== RAB7A, Ras-related protein Rab-7a, Felis catus [M3WRD9] ==

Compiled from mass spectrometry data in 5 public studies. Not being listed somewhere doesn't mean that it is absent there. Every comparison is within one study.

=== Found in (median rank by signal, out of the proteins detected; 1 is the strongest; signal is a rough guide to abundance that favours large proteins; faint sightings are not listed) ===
  oocytes [no. 150 of 3200 (1 study)]
  connective tissue [no. 370 of 1800 (1 study)]
  renal medulla [no. 480 of 2400 (1 study)]
  brain [no. 380 of 1300 (1 study)]
  renal cortex [no. 560 of 2600 (1 study)]
  blood serum [no. 600 of 1600 (1 study)]
  skeletal muscle [no. 900 of 2100 (1 study)]